Protein content of early endosomes from influenza A virus-infected human A549 lung cells (1 to 264 of 7397)

A549 cells, a human lung adenocarcinoma line, were infected with influenza A virus strain A/PR/8/34 (H1N1) for 4 hours. Early endosomes were then isolated by sucrose density ultracentrifugation. Influenza virus enters cells by endocytosis and passes through early endosomes before fusing in late endosomes. Proteins were identified against human sequences only, so viral proteins are not reported.

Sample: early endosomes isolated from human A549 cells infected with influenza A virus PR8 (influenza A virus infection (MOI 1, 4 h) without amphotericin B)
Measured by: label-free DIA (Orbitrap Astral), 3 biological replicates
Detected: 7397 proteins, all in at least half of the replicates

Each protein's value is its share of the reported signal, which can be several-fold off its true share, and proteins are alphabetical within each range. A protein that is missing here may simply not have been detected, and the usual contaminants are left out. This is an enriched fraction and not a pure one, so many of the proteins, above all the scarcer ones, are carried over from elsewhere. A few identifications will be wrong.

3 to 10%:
ACTB/ACTG1 (Actin, cytoplasmic 1) [P60709]  known location: cytoplasm and cytoskeleton

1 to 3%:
GAPD (Peptidyl-cysteine S-nitrosylase GAPDH) [Q5ZEY3]
SLC3A2 (Amino acid transporter heavy chain SLC3A2) [P08195]

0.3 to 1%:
AHNAK (Neuroblast differentiation-associated protein AHNAK) [Q09666]  known location: nucleus
ALDOA (Fructose-bisphosphate aldolase A) [P04075]  known location: cytoplasm and myofibril
ANXA2 (Annexin A2) [P07355]  known location: secreted and extracellular space
ATP1A1 (Sodium/potassium-transporting ATPase subunit alpha-1) [P05023]  known location: cell membrane and basolateral cell membrane
CAV1 (Caveolin-1) [Q03135]  known location: Golgi and cell membrane
CAVIN1 (Caveolae-associated protein 1) [Q6NZI2]  known location: membrane and caveola
CD44 (CD44 antigen) [P16070]  known location: cell membrane and cell projection
CNP (2',3'-cyclic-nucleotide 3'-phosphodiesterase) [P09543]  known location: membrane and melanosome
CTSD (Cathepsin D) [P07339]  known location: lysosome and melanosome
FLNA (Filamin-A) [P21333]  known location: cytoplasm and cell cortex
GNAS (Guanine nucleotide-binding protein G(s) subunit alpha isoforms short) [P63092]  known location: cell membrane
GNB2 (Guanine nucleotide-binding protein G(I)/G(S)/G(T) subunit beta-2) [P62879]  known location: cytoplasm and perinuclear region
HSPA5 (Endoplasmic reticulum chaperone BiP) [P11021]  known location: endoplasmic reticulum and melanosome
HSPA8 (Heat shock cognate 71 kDa protein) [P11142]  known location: cytoplasm and melanosome
ITGA3 (Integrin alpha-3) [P26006]  known location: cell membrane and cell projection
ITGB1 (Integrin beta-1) [P05556]  known location: cell membrane and cell projection
KRT18 (Keratin, type I cytoskeletal 18) [P05783]  known location: nucleus and cytoplasm
KRT8 (Keratin, type II cytoskeletal 8) [P05787]  known location: cytoplasm and nucleus
LMAN2 (Vesicular integral-membrane protein VIP36) [Q12907]  known location: endoplasmic reticulum and Golgi
MYADM (Myeloid-associated differentiation marker) [Q96S97]  known location: membrane
MYOF (Myoferlin) [Q9NZM1]  known location: cell membrane and nucleus
PKM (Pyruvate kinase PKM) [P14618]  known location: cytoplasm and nucleus
PSAP (Prosaposin) [P07602]  known location: lysosome and secreted
RAB11A (Ras-related protein Rab-11A) [P62491]  known location: cell membrane and endosome membrane
RAB1A (Ras-related protein Rab-1A) [P62820]  known location: Golgi and endoplasmic reticulum
RAP1A (Ras-related protein Rap-1A) [P62834]  known location: cell membrane and cytoplasm
RPL12 (Large ribosomal subunit protein uL11) [P30050]  known location: cytoplasm
RTN4 (Reticulon-4) [Q9NQC3]  known location: endoplasmic reticulum and cell membrane
S100A10 (Protein S100-A10) [P60903]
SLC1A5 (Neutral amino acid transporter B(0)) [Q15758]  known location: cell membrane and melanosome
SLC7A5 (Large neutral amino acids transporter small subunit 1) [Q01650]  known location: apical cell membrane and cell membrane
SYNGR2 (Synaptogyrin-2) [O43760]  known location: cytoplasmic vesicle membrane and cytoplasmic vesicle
TFRC (Transferrin receptor protein 1) [P02786]  known location: cell membrane and melanosome
TRAP1 (Heat shock protein 75 kDa, mitochondrial) [Q12931]  known location: mitochondrion

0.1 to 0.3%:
ABCC1 (Multidrug resistance-associated protein 1) [P33527]  known location: cell membrane and basolateral cell membrane
ACTN4 (Alpha-actinin-4) [O43707]  known location: nucleus and cytoplasm
ADAM10 (Disintegrin and metalloproteinase domain-containing protein 10) [O14672]  known location: cell membrane and Golgi
AHNAK2 (Protein AHNAK2) [Q8IVF2]  known location: nucleus
AKR1B1 (Aldo-keto reductase family 1 member B1) [P15121]  known location: cytoplasm
ALCAM (CD166 antigen) [Q13740]  known location: cell membrane and cell projection
ALDH1A1 (Aldehyde dehydrogenase 1A1) [P00352]  known location: cytoplasm and cytosol
ALDH3A1 (Aldehyde dehydrogenase, dimeric NADP-preferring) [P30838]  known location: cytoplasm
ALDH3B1 (Aldehyde dehydrogenase family 3 member B1) [P43353]  known location: cell membrane
ANXA1 (Annexin A1) [P04083]  known location: nucleus and cytoplasm
AP2B1 (AP-2 complex subunit beta) [P63010]  known location: cell membrane and membrane
AP2M1 (AP-2 complex subunit mu) [Q96CW1]  known location: cell membrane and membrane
AP2S1 (AP-2 complex subunit sigma) [P53680]  known location: cell membrane and membrane
APMAP (Adipocyte plasma membrane-associated protein) [Q9HDC9]  known location: membrane
ARF5 (ADP-ribosylation factor 5) [P84085]  known location: Golgi and cytoplasm
ARL8B (ADP-ribosylation factor-like protein 8B) [Q9NVJ2]  known location: late endosome membrane and lysosome
ASPH (Aspartyl/asparaginyl beta-hydroxylase) [Q12797]  known location: endoplasmic reticulum and sarcoplasmic reticulum membrane
ATP1B1 (Sodium/potassium-transporting ATPase subunit beta-1) [P05026]  known location: cell membrane and apical cell membrane
ATP1B3 (Sodium/potassium-transporting ATPase subunit beta-3) [P54709]  known location: apical cell membrane and basolateral cell membrane
ATP2A2 (Sarcoplasmic/endoplasmic reticulum calcium ATPase 2) [P16615]  known location: endoplasmic reticulum and sarcoplasmic reticulum membrane
ATP2B1 (Plasma membrane calcium-transporting ATPase 1) [P20020]  known location: cell membrane and basolateral cell membrane
ATP6V0D1 (V-type proton ATPase subunit d 1) [P61421]  known location: membrane and lysosome
BASP1 (Brain acid soluble protein 1) [P80723]  known location: cell membrane and cell projection
BCAP31 (B-cell receptor-associated protein 31) [P51572]  known location: endoplasmic reticulum
BSG (Basigin) [P35613]  known location: melanosome and cell membrane
CALR (Calreticulin) [P27797]  known location: endoplasmic reticulum and cytoplasm
CANX (Calnexin) [P27824]  known location: endoplasmic reticulum and mitochondrion
CD151 (CD151 antigen) [P48509]  known location: cell membrane
CD70 (CD70 antigen) [P32970]  known location: cell membrane
CDH1 (Cadherin-1) [P12830]  known location: cell junction and adherens junction
CFL2 (Cofilin-2) [Q9Y281]  known location: nucleus and cytoplasm
CKAP4 (Cytoskeleton-associated protein 4) [Q07065]  known location: endoplasmic reticulum and cell membrane
CLTC (Clathrin heavy chain 1) [Q00610]  known location: cytoplasmic vesicle membrane and membrane
CNTN1 (Contactin-1) [Q12860]  known location: cell membrane
CTNNA1 (Catenin alpha-1) [P35221]  known location: cytoplasm and cytoskeleton
CTNNB1 (Catenin beta-1) [P35222]  known location: cytoplasm and nucleus
CTNND1 (Catenin delta-1) [O60716]  known location: cell junction and adherens junction
CTSC (Dipeptidyl peptidase 1) [P53634]  known location: lysosome
CYB5B (Cytochrome b5 type B) [O43169]  known location: mitochondrion
CYSTM1 (Cysteine-rich and transmembrane domain-containing protein 1) [Q9H1C7]  known location: membrane
DBN1 (Drebrin) [Q16643]  known location: cytoplasm and cell projection
DDOST (Dolichyl-diphosphooligosaccharide--protein glycosyltransferase 48 kDa subunit) [P39656]  known location: endoplasmic reticulum
DSG2 (Desmoglein-2) [Q14126]  known location: cell membrane and cell junction
DSP (Desmoplakin) [P15924]  known location: cell junction and desmosome
EGFR (Epidermal growth factor receptor) [P00533]  known location: cell membrane and endoplasmic reticulum
EPB41L2 (Band 4.1-like protein 2) [O43491]  known location: cytoplasm and cytoskeleton
EPDR1 (Mammalian ependymin-related protein 1) [Q9UM22]  known location: lysosome and secreted
EPHA2 (Ephrin type-A receptor 2) [P29317]  known location: cell membrane and cell projection
EPHX1 (Epoxide hydrolase 1) [P07099]  known location: microsome membrane and endoplasmic reticulum
EZR (Ezrin) [P15311]  known location: apical cell membrane and cell projection
FLNB (Filamin-B) [O75369]  known location: cytoplasm and cell cortex
FLOT1 (Flotillin-1) [O75955]  known location: cell membrane and endosome
FLOT2 (Flotillin-2) [Q14254]  known location: cell membrane and membrane
FTH1 (Ferritin heavy chain) [P02794]  known location: cytoplasm and lysosome
G6PD (Glucose-6-phosphate 1-dehydrogenase) [P11413]  known location: cytoplasm and cytosol
GALNT2 (Polypeptide N-acetylgalactosaminyltransferase 2) [Q10471]  known location: Golgi and secreted
GANAB (Neutral alpha-glucosidase AB) [Q14697]  known location: endoplasmic reticulum and Golgi
GAPDH (Glyceraldehyde-3-phosphate dehydrogenase) [P04406]  known location: cytoplasm and cytosol
GGT1 (Glutathione hydrolase 1 proenzyme) [P19440]  known location: cell membrane
GNA11 (Guanine nucleotide-binding protein subunit alpha-11) [P29992]  known location: cell membrane and cytoplasm
GNA13 (Guanine nucleotide-binding protein subunit alpha-13) [Q14344]  known location: cell membrane and melanosome
GNAI2 (Guanine nucleotide-binding protein G(i) subunit alpha-2) [P04899]  known location: cytoplasm and cytoskeleton
GOLM2 (Protein GOLM2) [Q6P4E1]  known location: membrane
GPRC5A (Retinoic acid-induced protein 3) [Q8NFJ5]  known location: cell membrane and cytoplasmic vesicle membrane
H1-3 (Histone H1.3) [P16402]  known location: nucleus and chromosome
H4C1 (Histone H4) [P62805]  known location: nucleus and chromosome
HACD3 (Very-long-chain (3R)-3-hydroxyacyl-CoA dehydratase 3) [Q9P035]  known location: endoplasmic reticulum
HEXB (Beta-hexosaminidase subunit beta) [P07686]  known location: lysosome and cytoplasmic vesicle
HLA-A (HLA class I histocompatibility antigen, A alpha chain) [P04439]  known location: cell membrane and endoplasmic reticulum
HM13 (Signal peptide peptidase) [Q8TCT9]  known location: endoplasmic reticulum and membrane
HSP90AA1 (Heat shock protein HSP 90-alpha) [P07900]  known location: nucleus and cytoplasm
HSP90AB1 (Heat shock protein HSP 90-beta) [P08238]  known location: cytoplasm and melanosome
HSP90B1 (Endoplasmin) [P14625]  known location: endoplasmic reticulum and sarcoplasmic reticulum lumen
IQGAP1 (Ras GTPase-activating-like protein IQGAP1) [P46940]  known location: cell membrane and nucleus
ITGA5 (Integrin alpha-5) [P08648]  known location: cell membrane and cell junction
JUP (Junction plakoglobin) [P14923]  known location: cell junction and adherens junction
KRT7 (Keratin, type II cytoskeletal 7) [P08729]  known location: cytoplasm
LAMP1 (Lysosome-associated membrane glycoprotein 1) [P11279]  known location: lysosome and endosome membrane
LDHA (L-lactate dehydrogenase A chain) [P00338]  known location: cytoplasm
LMAN1 (Protein ERGIC-53) [P49257]  known location: endoplasmic reticulum and Golgi
LNPEP (Leucyl-cystinyl aminopeptidase) [Q9UIQ6]  known location: cell membrane and secreted
MAN2A1 (Alpha-mannosidase 2) [Q16706]  known location: Golgi
MARCKS (Myristoylated alanine-rich C-kinase substrate) [P29966]  known location: cell membrane and cytoplasm
MARK2 (Serine/threonine-protein kinase MARK2) [Q7KZI7]  known location: cell membrane and cytoplasm
MGST2 (Microsomal glutathione S-transferase 2) [Q99735]  known location: endoplasmic reticulum and microsome membrane
MISP (Mitotic interactor and substrate of PLK1) [Q8IVT2]  known location: cell junction and focal adhesion
MSN (Moesin) [P26038]  known location: cell membrane and cytoplasm
MTDH (Protein LYRIC) [Q86UE4]  known location: endoplasmic reticulum and nucleus
MYH9 (Myosin-9) [P35579]  known location: cytoplasm and cytoskeleton
MYL6 (Myosin light polypeptide 6) [P60660]
MYO1B (Unconventional myosin-Ib) [O43795]
NPTN (Neuroplastin) [Q9Y639]  known location: cell membrane and postsynaptic density
P4HB (Protein disulfide-isomerase) [P07237]  known location: endoplasmic reticulum and melanosome
PA2G4 (Proliferation-associated protein 2G4) [Q9UQ80]  known location: cytoplasm and nucleus
PDIA3 (Protein disulfide-isomerase A3) [P30101]  known location: endoplasmic reticulum and melanosome
PDIA4 (Protein disulfide-isomerase A4) [P13667]  known location: endoplasmic reticulum and melanosome
PDIA6 (Protein disulfide-isomerase A6) [Q15084]  known location: endoplasmic reticulum and cell membrane
PFN1 (Profilin-1) [P07737]  known location: cytoplasm and cytoskeleton
PGRMC1 (Membrane-associated progesterone receptor component 1) [O00264]  known location: microsome membrane and smooth endoplasmic reticulum membrane
PLD3 (5'-3' exonuclease PLD3) [Q8IV08]  known location: endoplasmic reticulum and lysosome
PLEC (Plectin) [Q15149]  known location: cytoplasm and cytoskeleton
PPIB (Peptidyl-prolyl cis-trans isomerase B) [P23284]  known location: virion and endoplasmic reticulum
PRDX1 (Peroxiredoxin-1) [Q06830]  known location: cytoplasm and melanosome
PRKCSH (Glucosidase 2 subunit beta) [P14314]  known location: endoplasmic reticulum
PVR (Poliovirus receptor) [P15151]  known location: cell membrane and secreted
RAB14 (Ras-related protein Rab-14) [P61106]  known location: recycling endosome and early endosome membrane
RAB15 (Ras-related protein Rab-15) [P59190]  known location: cell membrane
RAB18 (Ras-related protein Rab-18) [Q9NP72]  known location: endoplasmic reticulum and Golgi
RAB2A (Ras-related protein Rab-2A) [P61019]  known location: endoplasmic reticulum and melanosome
RAB34 (Ras-related protein Rab-34) [Q9BZG1]  known location: cytoplasm and Golgi
RAB35 (Ras-related protein Rab-35) [Q15286]  known location: cell membrane and membrane
RAB5C (Ras-related protein Rab-5C) [P51148]  known location: cell membrane and early endosome membrane
RAB6A (Ras-related protein Rab-6A) [P20340]  known location: Golgi and cytoplasmic vesicle
RAB7A (Ras-related protein Rab-7a) [P51149]  known location: cytoplasmic vesicle and phagosome membrane
RPL10A (Large ribosomal subunit protein uL1) [P62906]  known location: cytoplasm
RPL13 (Large ribosomal subunit protein eL13) [P26373]  known location: cytoplasm
RPL13A (Large ribosomal subunit protein uL13) [P40429]  known location: cytoplasm
RPL18 (Large ribosomal subunit protein eL18) [Q07020]  known location: cytoplasm and cytosol
RPL22 (Large ribosomal subunit protein eL22) [P35268]  known location: cytoplasm
RPL23A (Large ribosomal subunit protein uL23) [P62750]  known location: cytoplasm and nucleus
RPL34 (Large ribosomal subunit protein eL34) [P49207]  known location: cytoplasm and cytosol
RPL4 (Large ribosomal subunit protein uL4) [P36578]  known location: cytoplasm
RPL7A (Large ribosomal subunit protein eL8) [P62424]  known location: cytoplasm
RPLP0 (Large ribosomal subunit protein uL10) [P05388]  known location: nucleus and cytoplasm
RPLP2 (Large ribosomal subunit protein P2) [P05387]
RPN1 (Dolichyl-diphosphooligosaccharide--protein glycosyltransferase subunit 1) [P04843]  known location: endoplasmic reticulum and melanosome
RPS14 (Small ribosomal subunit protein uS11) [P62263]  known location: cytoplasm and nucleus
RPS25 (Small ribosomal subunit protein eS25) [P62851]  known location: cytoplasm
RPS6 (Small ribosomal subunit protein eS6) [P62753]  known location: cytoplasm and nucleus
RPS8 (Small ribosomal subunit protein eS8) [P62241]  known location: cytoplasm and membrane
SCARB2 (Lysosome membrane protein 2) [Q14108]  known location: lysosome
SCRIB (Protein scribble homolog) [Q14160]  known location: cell membrane and cell junction
SDF4 (45 kDa calcium-binding protein) [Q9BRK5]  known location: Golgi and cytoplasm
SLC12A2 (Solute carrier family 12 member 2) [P55011]  known location: basolateral cell membrane
SLC16A3 (Monocarboxylate transporter 4) [O15427]  known location: cell membrane and basolateral cell membrane
SLC22A3 (Solute carrier family 22 member 3) [O75751]  known location: cell membrane and apical cell membrane
SLC6A6 (Sodium- and chloride-dependent taurine transporter) [P31641]  known location: cell membrane
SNTB2 (Beta-2-syntrophin) [Q13425]  known location: membrane and cytoplasmic vesicle
SPTBN1 (Spectrin beta chain, non-erythrocytic 1) [Q01082]  known location: cytoplasm and cytoskeleton
SQSTM1 (Sequestosome-1) [Q13501]  known location: cytoplasmic vesicle and autophagosome
STOM (Stomatin) [P27105]  known location: cell membrane and cytoplasm
STX4 (Syntaxin-4) [Q12846]  known location: cell membrane and cell projection
STX7 (Syntaxin-7) [O15400]  known location: early endosome membrane
SYPL1 (Synaptophysin-like protein 1) [Q16563]  known location: cytoplasmic vesicle membrane and melanosome
TM9SF2 (Transmembrane 9 superfamily member 2) [Q99805]  known location: endosome membrane and Golgi
TM9SF3 (Transmembrane 9 superfamily member 3) [Q9HD45]  known location: membrane
TM9SF4 (Transmembrane 9 superfamily member 4) [Q92544]  known location: membrane and Golgi
TMED10 (Transmembrane emp24 domain-containing protein 10) [P49755]  known location: endoplasmic reticulum and Golgi
TMED5 (Transmembrane emp24 domain-containing protein 5) [Q9Y3A6]  known location: endoplasmic reticulum and Golgi
TMED7 (Transmembrane emp24 domain-containing protein 7) [Q9Y3B3]  known location: endoplasmic reticulum and Golgi
TMED9 (Transmembrane emp24 domain-containing protein 9) [Q9BVK6]  known location: endoplasmic reticulum and Golgi
TMEM106B (Transmembrane protein 106B) [Q9NUM4]  known location: late endosome membrane and lysosome
TMX1 (Thioredoxin-related transmembrane protein 1) [Q9H3N1]  known location: endoplasmic reticulum and mitochondrion
UBB/UBC (Polyubiquitin-B) [P0CG47]  known location: cytoplasm and nucleus
VAT1 (Synaptic vesicle membrane protein VAT-1 homolog) [Q99536]  known location: cytoplasm and mitochondrion
VIM (Vimentin) [P08670]  known location: cytoplasm and cytoskeleton
YWHAZ (14-3-3 protein zeta/delta) [P63104]  known location: cytoplasm and melanosome

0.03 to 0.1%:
ABCC3 (ATP-binding cassette sub-family C member 3) [O15438]  known location: basolateral cell membrane and basal cell membrane
ACSL3 (Fatty acid CoA ligase Acsl3) [O95573]  known location: mitochondrion and peroxisome
AKR1B10 (Aldo-keto reductase family 1 member B10) [O60218]  known location: lysosome and secreted
AP2A1 (AP-2 complex subunit alpha-1) [O95782]  known location: cell membrane and membrane
ARF4 (ADP-ribosylation factor 4) [P18085]  known location: Golgi and membrane
ARF6 (ADP-ribosylation factor 6) [P62330]  known location: cytoplasm and cytosol
ARPC2 (Actin-related protein 2/3 complex subunit 2) [O15144]  known location: cytoplasm and cytoskeleton
ASAH1 (Acid ceramidase) [Q13510]  known location: lysosome and secreted
ATP6AP1 (V-type proton ATPase subunit S1) [Q15904]  known location: endoplasmic reticulum and cytoplasmic vesicle
ATP6V1B2 (V-type proton ATPase subunit B, brain isoform) [P21281]  known location: apical cell membrane and melanosome
CA12 (Carbonic anhydrase 12) [O43570]  known location: membrane and cell membrane
CALU (Calumenin) [O43852]  known location: endoplasmic reticulum and Golgi
CCT4 (T-complex protein 1 subunit delta) [P50991]  known location: cytoplasm and melanosome
CD109 (CD109 antigen) [Q6YHK3]  known location: cell membrane
CEMIP2 (Cell surface hyaluronidase CEMIP2) [Q9UHN6]  known location: cell membrane
CFL1 (Cofilin-1) [P23528]  known location: nucleus and cytoplasm
CPD (Carboxypeptidase D) [O75976]  known location: cell membrane
CYB5R3 (NADH-cytochrome b5 reductase 3) [P00387]  known location: endoplasmic reticulum and mitochondrion
EBP (3-beta-hydroxysteroid-Delta(8),Delta(7)-isomerase) [Q15125]  known location: endoplasmic reticulum and nucleus
EEF1A1 (Elongation factor 1-alpha 1) [P68104]  known location: cytoplasm and nucleus
EEF1D (Elongation factor 1-delta) [P29692]  known location: nucleus
ENO1 (Alpha-enolase) [P06733]  known location: cytoplasm and cell membrane
EPB41L1 (Band 4.1-like protein 1) [Q9H4G0]  known location: cytoplasm and cytoskeleton
ERP29 (Endoplasmic reticulum resident protein 29) [P30040]  known location: endoplasmic reticulum and melanosome
FTL (Ferritin light chain) [P02792]  known location: cytoplasmic vesicle and autophagosome
GABARAPL2 (Gamma-aminobutyric acid receptor-associated protein-like 2) [P60520]  known location: cytoplasmic vesicle and autophagosome
GNB1 (Guanine nucleotide-binding protein G(I)/G(S)/G(T) subunit beta-1) [P62873]
GOLGA2 (Golgin subfamily A member 2) [Q08379]  known location: Golgi and endoplasmic reticulum
HEXA (Beta-hexosaminidase subunit alpha) [P06865]  known location: lysosome
HNRNPA2B1 (Heterogeneous nuclear ribonucleoproteins A2/B1) [P22626]  known location: nucleus and nucleoplasm
HRAS (GTPase HRas) [P01112]  known location: cell membrane and Golgi
ITGA2 (Integrin alpha-2) [P17301]  known location: membrane
ITGA6 (Integrin alpha-6) [P23229]  known location: cell membrane
ITGB4 (Integrin beta-4) [P16144]  known location: cell membrane and cell junction
KRAS (GTPase KRas) [P01116]  known location: cell membrane and endomembrane system
LASP1 (LIM and SH3 domain protein 1) [Q14847]  known location: cytoplasm and cell cortex
LYN (Tyrosine-protein kinase Lyn) [P07948]  known location: cell membrane and nucleus
MPZL1 (Myelin protein zero-like protein 1) [O95297]  known location: membrane
MYO1C (Unconventional myosin-Ic) [O00159]  known location: cytoplasm and nucleus
NME1 (Nucleoside diphosphate kinase A) [P15531]  known location: cytoplasm and nucleus
NT5E (5'-nucleotidase) [P21589]  known location: cell membrane
NUCB1 (Nucleobindin-1) [Q02818]  known location: Golgi and cytoplasm
PGD (6-phosphogluconate dehydrogenase, decarboxylating) [P52209]  known location: cytoplasm
PLBD2 (Putative phospholipase B-like 2) [Q8NHP8]  known location: lysosome
PTPRJ (Receptor-type tyrosine-protein phosphatase eta) [Q12913]  known location: cell membrane and cell projection
RAB10 (Ras-related protein Rab-10) [P61026]  known location: cytoplasmic vesicle membrane and Golgi
RAB13 (Ras-related protein Rab-13) [P51153]  known location: cell membrane and cytoplasmic vesicle membrane
RACK1 (Small ribosomal subunit protein RACK1) [P63244]  known location: cell membrane and cytoplasm
RAP2C (Ras-related protein Rap-2c) [Q9Y3L5]  known location: cytoplasm and recycling endosome membrane
RER1 (Protein RER1) [O15258]  known location: Golgi
RPL23 (Large ribosomal subunit protein uL14) [P62829]  known location: cytoplasm
RPL26 (Large ribosomal subunit protein uL24) [P61254]  known location: cytoplasm
RPL29 (Large ribosomal subunit protein eL29) [P47914]  known location: cytoplasm
RPL35 (Large ribosomal subunit protein uL29) [P42766]  known location: cytoplasm
RPS9 (Small ribosomal subunit protein uS4) [P46781]  known location: cytoplasm and nucleus
SCAMP3 (Secretory carrier-associated membrane protein 3) [O14828]  known location: membrane
SCARB1 (Scavenger receptor class B member 1) [Q8WTV0]  known location: cell membrane and membrane
SDCBP (Syntenin-1) [O00560]  known location: cell junction and focal adhesion
SLC2A3 (Solute carrier family 2, facilitated glucose transporter member 3) [P11169]  known location: cell membrane and perikaryon
SNAP23 (Synaptosomal-associated protein 23) [O00161]  known location: cell membrane and synapse
SSR1 (Translocon-associated protein subunit alpha) [P43307]  known location: endoplasmic reticulum
STARD3NL (STARD3 N-terminal-like protein) [O95772]  known location: late endosome membrane
STRA6 (Receptor for retinol uptake STRA6) [Q9BX79]  known location: cell membrane
TNFRSF10B (Tumor necrosis factor receptor superfamily member 10B) [O14763]  known location: membrane
TPM4 (Tropomyosin alpha-4 chain) [P67936]  known location: cytoplasm and cytoskeleton
TUBA1A (Tubulin alpha-1A chain) [Q71U36]  known location: cytoplasm and cytoskeleton
TUBB (Tubulin beta chain) [P07437]  known location: cytoplasm and cytoskeleton
UGDH (UDP-glucose 6-dehydrogenase) [O60701]
VDAC1 (Non-selective voltage-gated ion channel VDAC1) [P21796]  known location: mitochondrion and cell membrane
YA61 (Drug-sensitive protein 1) [Q9NZ23]

Plasma membrane and caveolar proteins such as ATP1A1, SLC3A2, integrins, CAV1 and CAVIN1 rank near the top, alongside recycling and endosomal markers RAB11A, TFRC and RAB7A. Cytoskeletal, glycolytic, ribosomal and ER proteins are also prominent, so this density fraction is enriched for endosomes rather than pure.